== Macaca fascicularis Dihydropyrimidinase like 2 (DPYSL2) [A0A2K5UCM5] ==

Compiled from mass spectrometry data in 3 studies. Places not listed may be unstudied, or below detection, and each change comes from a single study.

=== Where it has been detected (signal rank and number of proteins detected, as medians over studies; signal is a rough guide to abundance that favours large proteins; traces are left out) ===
• cerebral cortex: no. 9 of 5300 (1 study)
• spinal cord: no. 15 of 5200 (1 study)
• liver: no. 1300 of 4300 (1 study)

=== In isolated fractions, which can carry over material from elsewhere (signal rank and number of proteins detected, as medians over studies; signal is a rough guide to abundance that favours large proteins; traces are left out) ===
• cerebral cortex, synaptosomes: no. 3 of 7900 (1 study)